# Candida albicans GCV1 Aminomethyltransferase

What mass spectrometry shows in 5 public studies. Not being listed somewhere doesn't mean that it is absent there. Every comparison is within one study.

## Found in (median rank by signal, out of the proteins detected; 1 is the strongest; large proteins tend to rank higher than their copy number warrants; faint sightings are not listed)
* cultured cells [no. 720 of 3600 (3 studies, 630 to 990)]
* bone marrow-derived macrophages (Mus musculus with Candida albicans) [no. 1500 of 9300 (1 study)]

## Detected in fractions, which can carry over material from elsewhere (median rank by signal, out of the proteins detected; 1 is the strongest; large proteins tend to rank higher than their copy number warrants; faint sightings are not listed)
* cultured cells, mitochondria [no. 150 of 2000 (1 study)]

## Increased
* Candida albicans cells | 15 min copper stress vs before copper, wild type | 1.5x (n=3)